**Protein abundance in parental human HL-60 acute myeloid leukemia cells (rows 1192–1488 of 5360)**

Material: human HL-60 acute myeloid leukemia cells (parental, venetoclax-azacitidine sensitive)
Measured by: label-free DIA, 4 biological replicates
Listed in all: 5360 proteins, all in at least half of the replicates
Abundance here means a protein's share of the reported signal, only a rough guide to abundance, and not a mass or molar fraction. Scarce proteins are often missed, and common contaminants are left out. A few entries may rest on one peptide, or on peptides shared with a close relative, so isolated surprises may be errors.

THYN1 (Thymocyte nuclear protein 1): 98 ppm; UTP6 (U3 small nucleolar RNA-associated protein 6 homolog): 98 ppm; CDKN2AIP (CDKN2A-interacting protein): 98 ppm; LAMTOR1 (Ragulator complex protein LAMTOR1): 98 ppm; RCOR1 (REST corepressor 1): 98 ppm; NIPSNAP1 (Protein NipSnap homolog 1): 98 ppm; CBL (E3 ubiquitin-protein ligase CBL): 97 ppm; CD47 (Leukocyte surface antigen CD47): 97 ppm; DRAP1 (Dr1-associated corepressor): 97 ppm; ZC3H7B (Zinc finger CCCH domain-containing protein 7B): 97 ppm; SEPTIN1 (Septin-1): 97 ppm; LZIC (Protein LZIC): 97 ppm; NCSTN (Nicastrin): 97 ppm; DPYSL2 (Dihydropyrimidinase-related protein 2): 96 ppm; CLPP (ATP-dependent Clp protease proteolytic subunit, mitochondrial): 96 ppm; OCIAD1 (OCIA domain-containing protein 1): 96 ppm; PBDC1 (Protein PBDC1): 96 ppm; DARS2 (Aspartate--tRNA ligase, mitochondrial): 96 ppm; DKC1 (H/ACA ribonucleoprotein complex subunit DKC1): 96 ppm; UMPS (Uridine 5'-monophosphate synthase): 96 ppm; PPME1 (Protein phosphatase methylesterase 1): 96 ppm; MRPL44 (Large ribosomal subunit protein mL44): 96 ppm; ZNRD2 (Protein ZNRD2): 95 ppm.
MAGOHB (Protein mago nashi homolog 2): 95 ppm; PSIP1 (PC4 and SFRS1-interacting protein): 95 ppm; RCL1 (RNA 3'-terminal phosphate cyclase-like protein): 95 ppm; ARPC5 (Actin-related protein 2/3 complex subunit 5): 95 ppm; NAXE (NAD(P)H-hydrate epimerase): 95 ppm; THOC5 (THO complex subunit 5): 94 ppm; PAXX (Protein PAXX): 94 ppm; DHRS7 (Dehydrogenase/reductase SDR family member 7): 94 ppm; NLN (Neurolysin, mitochondrial): 94 ppm; CHMP4B (Charged multivesicular body protein 4b): 94 ppm; PRPS2 (Ribose-phosphate pyrophosphokinase 2): 94 ppm; TRIR (Telomerase RNA component interacting RNase): 94 ppm; CUL1 (Cullin-1): 94 ppm; GCA (Grancalcin): 93 ppm; PRP4K (Serine/threonine-protein kinase PRP4 homolog): 93 ppm; PPP1CC (Serine/threonine-protein phosphatase PP1-gamma catalytic subunit): 93 ppm; IST1 (IST1 homolog): 93 ppm; PLS1 (Plastin-1): 93 ppm; SEC61B (Protein transport protein Sec61 subunit beta): 92 ppm; IGBP1 (Immunoglobulin-binding protein 1): 92 ppm; UTP25 (U3 small nucleolar RNA-associated protein 25 homolog): 92 ppm; WDR70 (WD repeat-containing protein 70): 92 ppm; CIAO2B (Cytosolic iron-sulfur assembly component 2B): 92 ppm.
ZMPSTE24 (CAAX prenyl protease 1 homolog): 92 ppm; LYPLA2 (Acyl-protein thioesterase 2): 92 ppm; PPIH (Peptidyl-prolyl cis-trans isomerase H): 92 ppm; GMFB (Glia maturation factor beta): 92 ppm; SLC7A1 (High affinity cationic amino acid transporter 1): 91 ppm; CSTF3 (Cleavage stimulation factor subunit 3): 91 ppm; CBX1 (Chromobox protein homolog 1): 91 ppm; SEC62 (Translocation protein SEC62): 91 ppm; GMPPB (Mannose-1-phosphate guanylyltransferase catalytic subunit beta): 91 ppm; NIBAN1 (Protein Niban 1): 91 ppm; MRPL49 (Large ribosomal subunit protein mL49): 90 ppm; LARS2 (Leucine--tRNA ligase, mitochondrial): 90 ppm; ARL3 (ADP-ribosylation factor-like protein 3): 90 ppm; RIOK1 (Serine/threonine-protein kinase RIO1): 90 ppm; POLE (DNA polymerase epsilon catalytic subunit A): 90 ppm; PDS5B (Sister chromatid cohesion protein PDS5 homolog B): 90 ppm; OSTF1 (Osteoclast-stimulating factor 1): 90 ppm; YRDC (Threonylcarbamoyl-AMP synthase): 90 ppm; NDUFA13 (NADH dehydrogenase [ubiquinone] 1 alpha subcomplex subunit 13): 90 ppm; TOMM34 (Mitochondrial import receptor subunit TOM34): 89 ppm; GCLC (Glutamate--cysteine ligase catalytic subunit): 89 ppm; LSM14A (Protein LSM14 homolog A): 89 ppm; PSMB7 (Proteasome subunit beta type-7): 89 ppm.
CWC22 (Pre-mRNA-splicing factor CWC22 homolog): 89 ppm; EIF2B2 (Translation initiation factor eIF2B subunit beta): 89 ppm; MARS2 (Methionine--tRNA ligase, mitochondrial): 89 ppm; TK1 (Thymidine kinase, cytosolic): 89 ppm; NDUFA8 (NADH dehydrogenase [ubiquinone] 1 alpha subcomplex subunit 8): 89 ppm; PRIM1 (DNA primase small subunit): 89 ppm; PGRMC1 (Membrane-associated progesterone receptor component 1): 89 ppm; SUGP2 (SURP and G-patch domain-containing protein 2): 89 ppm; USP11 (Ubiquitin carboxyl-terminal hydrolase 11): 89 ppm; NPLOC4 (Nuclear protein localization protein 4 homolog): 89 ppm; INTS1 (Integrator complex subunit 1): 89 ppm; COASY (Bifunctional coenzyme A synthase): 89 ppm; BDH1 (D-beta-hydroxybutyrate dehydrogenase, mitochondrial): 89 ppm; SNX5 (Sorting nexin-5): 88 ppm; RBM25 (RNA-binding protein 25): 88 ppm; GNS (N-acetylglucosamine-6-sulfatase): 88 ppm; TRMT1L (tRNA (guanine(27)-N(2))-dimethyltransferase): 88 ppm; TBC1D4 (TBC1 domain family member 4): 88 ppm; DOHH (Deoxyhypusine hydroxylase): 88 ppm; NUP62 (Nuclear pore glycoprotein p62): 88 ppm; KYAT3 (Kynurenine--oxoglutarate transaminase 3): 88 ppm; PTBP2 (Polypyrimidine tract-binding protein 2): 88 ppm; P3H1 (Prolyl 3-hydroxylase 1): 88 ppm.
ARF4 (ADP-ribosylation factor 4): 88 ppm; MIA3 (Transport and Golgi organization protein 1 homolog): 88 ppm; MRPL45 (Large ribosomal subunit protein mL45): 88 ppm; RRP8 (Ribosomal RNA-processing protein 8): 87 ppm; ARHGAP1 (Rho GTPase-activating protein 1): 87 ppm; UCK2 (Uridine-cytidine kinase 2): 87 ppm; ALDH5A1 (Succinate-semialdehyde dehydrogenase, mitochondrial): 87 ppm; CDK6 (Cyclin-dependent kinase 6): 86 ppm; SUZ12 (Polycomb protein SUZ12): 86 ppm; OSBPL8 (Oxysterol-binding protein-related protein 8): 86 ppm; CBX5 (Chromobox protein homolog 5): 86 ppm; LIG1 (DNA ligase 1): 86 ppm; RAB11B (Ras-related protein Rab-11B): 86 ppm; GNAI3 (Guanine nucleotide-binding protein G(i) subunit alpha-3): 86 ppm; IWS1 (Protein IWS1 homolog): 86 ppm; CNOT3 (CCR4-NOT transcription complex subunit 3): 86 ppm; CTBP2 (C-terminal-binding protein 2): 86 ppm; YTHDF2 (YTH domain-containing family protein 2): 86 ppm; DHCR7 (7-dehydrocholesterol reductase): 86 ppm; ARID3A (AT-rich interactive domain-containing protein 3A): 86 ppm; UBXN7 (UBX domain-containing protein 7): 85 ppm; PEX14 (Peroxisomal membrane protein PEX14): 85 ppm; MRPS9 (Small ribosomal subunit protein uS9m): 85 ppm.
SLC25A1 (Tricarboxylate transport protein, mitochondrial): 85 ppm; PTPN23 (Tyrosine-protein phosphatase non-receptor type 23): 85 ppm; NDUFS8 (NADH dehydrogenase [ubiquinone] iron-sulfur protein 8, mitochondrial): 84 ppm; ADISSP (Adipose-secreted signaling protein): 84 ppm; DHX8 (ATP-dependent RNA helicase DHX8): 84 ppm; GRB2 (Growth factor receptor-bound protein 2): 84 ppm; RPS26 (Small ribosomal subunit protein eS26): 84 ppm; SAE1 (SUMO-activating enzyme subunit 1): 84 ppm; UFM1 (Ubiquitin-fold modifier 1): 84 ppm; HNRNPL (Heterogeneous nuclear ribonucleoprotein L): 84 ppm; TCEA1 (Transcription elongation factor A protein 1): 83 ppm; RPL18 (Large ribosomal subunit protein eL18): 83 ppm; EIF2B1 (Translation initiation factor eIF2B subunit alpha): 83 ppm; RAB8B (Ras-related protein Rab-8B): 83 ppm; ATAD5 (ATPase family AAA domain-containing protein 5): 83 ppm; ATP6V0D1 (V-type proton ATPase subunit d 1): 83 ppm; EXOC2 (Exocyst complex component 2): 83 ppm; GUF1 (Translation factor GUF1, mitochondrial): 83 ppm; ETHE1 (Persulfide dioxygenase ETHE1, mitochondrial): 83 ppm; MAPK1 (Mitogen-activated protein kinase 1): 83 ppm; MRPL23 (Large ribosomal subunit protein uL23m): 83 ppm; PSMG2 (Proteasome assembly chaperone 2): 83 ppm; HGS (Hepatocyte growth factor-regulated tyrosine kinase substrate): 83 ppm.
PFDN4 (Prefoldin subunit 4): 83 ppm; RBX1 (E3 ubiquitin-protein ligase RBX1): 82 ppm; THUMPD3 (tRNA (guanine(6)-N(2))-methyltransferase THUMP3): 82 ppm; QTRT1 (Queuine tRNA-ribosyltransferase catalytic subunit 1): 82 ppm; ALDH16A1 (Aldehyde dehydrogenase family 16 member A1): 82 ppm; COIL (Coilin): 82 ppm; PLPBP (Pyridoxal phosphate homeostasis protein): 82 ppm; ITGA4 (Integrin alpha-4): 82 ppm; S100P (Protein S100-P): 82 ppm; CDC20 (Cell division cycle protein 20 homolog): 82 ppm; ACAT2 (Acetyl-CoA acetyltransferase, cytosolic): 82 ppm; VPS36 (Vacuolar protein-sorting-associated protein 36): 82 ppm; RAD23A (UV excision repair protein RAD23 homolog A): 82 ppm; URB2 (Unhealthy ribosome biogenesis protein 2 homolog): 82 ppm; OSTC (Oligosaccharyltransferase complex subunit OSTC): 81 ppm; SLC35B2 (Adenosine 3'-phospho 5'-phosphosulfate transporter 1): 81 ppm; MRPL3 (Large ribosomal subunit protein uL3m): 81 ppm; SRSF1 (Serine/arginine-rich splicing factor 1): 81 ppm; ADPRS (ADP-ribosylhydrolase ARH3): 81 ppm; GABARAPL2 (Gamma-aminobutyric acid receptor-associated protein-like 2): 81 ppm; HSD17B4 (Peroxisomal multifunctional enzyme type 2): 81 ppm; AKAP8 (A-kinase anchor protein 8): 81 ppm; ZNHIT2 (Zinc finger HIT domain-containing protein 2): 81 ppm.
ZC3H11A (Zinc finger CCCH domain-containing protein 11A): 81 ppm; ELMO1 (Engulfment and cell motility protein 1): 80 ppm; HMGN1 (Non-histone chromosomal protein HMG-14): 80 ppm; SLFN11 (Schlafen family member 11): 80 ppm; SMAP (Small acidic protein): 80 ppm; DDX10 (Probable ATP-dependent RNA helicase DDX10): 80 ppm; CAND1 (Cullin-associated NEDD8-dissociated protein 1): 80 ppm; LTV1 (Protein LTV1 homolog): 80 ppm; RPL31 (Large ribosomal subunit protein eL31): 80 ppm; ACTR1A (Alpha-centractin): 80 ppm; GOT1 (Aspartate aminotransferase, cytoplasmic): 80 ppm; MYH11 (Myosin-11): 79 ppm; CTDSPL2 (CTD small phosphatase-like protein 2): 79 ppm; KCTD12 (BTB/POZ domain-containing protein KCTD12): 79 ppm; PPP4R1 (Serine/threonine-protein phosphatase 4 regulatory subunit 1): 79 ppm; MTOR (Serine/threonine-protein kinase mTOR): 79 ppm; AATF (Protein AATF): 79 ppm; UAP1 (UDP-N-acetylhexosamine pyrophosphorylase): 79 ppm; IFITM1 (Interferon-induced transmembrane protein 1): 79 ppm; MRPL24 (Large ribosomal subunit protein uL24m): 79 ppm; GLRX5 (Glutaredoxin-related protein 5, mitochondrial): 78 ppm; RBBP5 (Retinoblastoma-binding protein 5): 78 ppm; DDX20 (Probable ATP-dependent RNA helicase DDX20): 78 ppm.
MPHOSPH10 (U3 small nucleolar ribonucleoprotein protein MPP10): 78 ppm; GHITM (Growth hormone-inducible transmembrane protein): 78 ppm; DHX38 (Pre-mRNA-splicing factor ATP-dependent RNA helicase PRP16): 78 ppm; CUL4A (Cullin-4A): 78 ppm; POLR2I (DNA-directed RNA polymerase II subunit RPB9): 77 ppm; CMSS1 (Protein CMSS1): 77 ppm; KATNB1 (Katanin p80 WD40 repeat-containing subunit B1): 77 ppm; RNF181 (E3 ubiquitin-protein ligase RNF181): 77 ppm; STAG2 (Cohesin subunit SA-2): 77 ppm; ARID2 (AT-rich interactive domain-containing protein 2): 77 ppm; KIFC1 (Kinesin-like protein KIFC1): 77 ppm; ADD3 (Gamma-adducin): 77 ppm; TBC1D5 (TBC1 domain family member 5): 77 ppm; PDCD5 (Programmed cell death protein 5): 77 ppm; RAB1B (Ras-related protein Rab-1B): 77 ppm; PPIL3 (Peptidyl-prolyl cis-trans isomerase-like 3): 77 ppm; AP3M1 (AP-3 complex subunit mu-1): 77 ppm; PRDX5 (Peroxiredoxin-5, mitochondrial): 77 ppm; DDX5 (Probable ATP-dependent RNA helicase DDX5): 77 ppm; ILVBL (2-hydroxyacyl-CoA lyase 2): 76 ppm; NDUFAF2 (NADH dehydrogenase [ubiquinone] 1 alpha subcomplex assembly factor 2): 76 ppm; NSA2 (Ribosome biogenesis protein NSA2 homolog): 76 ppm; MESD (LRP chaperone MESD): 76 ppm.
PPP1R10 (Serine/threonine-protein phosphatase 1 regulatory subunit 10): 76 ppm; MPG (DNA-3-methyladenine glycosylase): 76 ppm; CLASP1 (CLIP-associating protein 1): 76 ppm; COPS4 (COP9 signalosome complex subunit 4): 76 ppm; TTC27 (Tetratricopeptide repeat protein 27): 76 ppm; HSD17B11 (Estradiol 17-beta-dehydrogenase 11): 75 ppm; HEXIM1 (Protein HEXIM1): 75 ppm; SF3B5 (Splicing factor 3B subunit 5): 75 ppm; HARS2 (Histidine--tRNA ligase, mitochondrial): 75 ppm; ATL3 (Atlastin-3): 75 ppm; SRPRA (Signal recognition particle receptor subunit alpha): 75 ppm; RBM42 (RNA-binding protein 42): 75 ppm; VPS25 (Vacuolar protein-sorting-associated protein 25): 75 ppm; UPF2 (Regulator of nonsense transcripts 2): 75 ppm; CEP128 (Centrosomal protein of 128 kDa): 74 ppm; AASDHPPT (L-aminoadipate-semialdehyde dehydrogenase-phosphopantetheinyl transferase): 74 ppm; PGM1 (Phosphoglucomutase-1): 74 ppm; PWP1 (Periodic tryptophan protein 1 homolog): 74 ppm; SMNDC1 (Survival of motor neuron-related-splicing factor 30): 74 ppm; PRIM2 (DNA primase large subunit): 74 ppm; BOD1L1 (Biorientation of chromosomes in cell division protein 1-like 1): 74 ppm; MRPS2 (Small ribosomal subunit protein uS2m): 74 ppm; PPP1R14B (Protein phosphatase 1 regulatory subunit 14B): 74 ppm.
EXOC3 (Exocyst complex component 3): 74 ppm; HMGN5 (High mobility group nucleosome-binding domain-containing protein 5): 74 ppm; TPM4 (Tropomyosin alpha-4 chain): 73 ppm; ABCB7 (Iron-sulfur clusters transporter ABCB7, mitochondrial): 73 ppm; LRRC8D (Volume-regulated anion channel subunit LRRC8D): 73 ppm; DDX1 (ATP-dependent RNA helicase DDX1): 73 ppm; PIK3C3 (Phosphatidylinositol 3-kinase catalytic subunit type 3): 73 ppm; HMGA1 (High mobility group protein HMG-I/HMG-Y): 73 ppm; PGAM5 (Serine/threonine-protein phosphatase PGAM5, mitochondrial): 73 ppm; EIF3M (Eukaryotic translation initiation factor 3 subunit M): 73 ppm; EHD4 (EH domain-containing protein 4): 73 ppm; DDX51 (ATP-dependent RNA helicase DDX51): 73 ppm; TEX10 (Testis-expressed protein 10): 73 ppm; CHMP4A (Charged multivesicular body protein 4a): 73 ppm; PSME3IP1 (PSME3-interacting protein): 73 ppm; SPR (Sepiapterin reductase): 73 ppm; GNL1 (Guanine nucleotide-binding protein-like 1): 72 ppm; ZMAT2 (Zinc finger matrin-type protein 2): 72 ppm; NDUFS5 (NADH dehydrogenase [ubiquinone] iron-sulfur protein 5): 72 ppm; MAPRE2 (Microtubule-associated protein RP/EB family member 2): 72 ppm; APIP (Methylthioribulose-1-phosphate dehydratase): 72 ppm; SNX17 (Sorting nexin-17): 71 ppm; MRPL41 (Large ribosomal subunit protein mL41): 71 ppm.
RAB8A (Ras-related protein Rab-8A): 71 ppm; ZNF207 (BUB3-interacting and GLEBS motif-containing protein ZNF207): 71 ppm; POGLUT1 (Protein O-glucosyltransferase 1): 71 ppm; ACTN1 (Alpha-actinin-1): 71 ppm; PYCR2 (Pyrroline-5-carboxylate reductase 2): 71 ppm; CD44 (CD44 antigen): 71 ppm; HDHD5 (Haloacid dehalogenase-like hydrolase domain-containing 5): 71 ppm; OGDH (2-oxoglutarate dehydrogenase complex component E1): 71 ppm; MRPS18A (Large ribosomal subunit protein mL66): 71 ppm; ZC3H4 (Zinc finger CCCH domain-containing protein 4): 71 ppm; DYNLL1 (Dynein light chain 1, cytoplasmic): 71 ppm; VAPB (Vesicle-associated membrane protein-associated protein B/C): 70 ppm; SUGP1 (SURP and G-patch domain-containing protein 1): 70 ppm; ZNF622 (Cytoplasmic 60S subunit biogenesis factor ZNF622): 70 ppm; ACO1 (Cytoplasmic aconitate hydratase): 70 ppm; ISY1 (Pre-mRNA-splicing factor ISY1 homolog): 70 ppm; TRMT5 (tRNA (guanine(37)-N(1))-methyltransferase): 70 ppm; EPX (Eosinophil peroxidase): 70 ppm; ACBD3 (Golgi resident protein GCP60): 70 ppm; FNBP1 (Formin-binding protein 1): 70 ppm; NOC3L (Nucleolar complex protein 3 homolog): 70 ppm; DDX52 (Probable ATP-dependent RNA helicase DDX52): 70 ppm; AK4 (Adenylate kinase 4, mitochondrial): 70 ppm.
TBL2 (Transducin beta-like protein 2): 70 ppm; TFAP4 (Transcription factor AP-4): 70 ppm; MRPL18 (Large ribosomal subunit protein uL18m): 70 ppm; ACAP1 (Arf-GAP with coiled-coil, ANK repeat and PH domain-containing protein 1): 70 ppm; METTL21A (Protein N-lysine methyltransferase METTL21A): 69 ppm; NMRAL1 (NmrA-like family domain-containing protein 1): 69 ppm; TARBP1 (tRNA (guanosine(18)-2'-O)-methyltransferase TARBP1): 69 ppm; PMM2 (Phosphomannomutase 2): 69 ppm; NGDN (Neuroguidin): 69 ppm; LIG3 (DNA ligase 3): 69 ppm; ARMT1 (Damage-control phosphatase ARMT1): 69 ppm; PSMC1 (26S proteasome regulatory subunit 4): 69 ppm; SMARCA2 (SWI/SNF-related matrix-associated actin-dependent regulator of chromatin subfamily A member 2): 69 ppm; POLR1F (DNA-directed RNA polymerase I subunit RPA43): 68 ppm; SLC38A5 (Sodium-coupled neutral amino acid transporter 5): 68 ppm; GALNT7 (N-acetylgalactosaminyltransferase 7): 68 ppm; POLR2G (DNA-directed RNA polymerase II subunit RPB7): 68 ppm; TMX2 (Thioredoxin-related transmembrane protein 2): 68 ppm; EXOSC8 (Exosome complex component RRP43): 68 ppm; NUB1 (NEDD8 ultimate buster 1): 68 ppm; RPP30 (Ribonuclease P protein subunit p30): 68 ppm.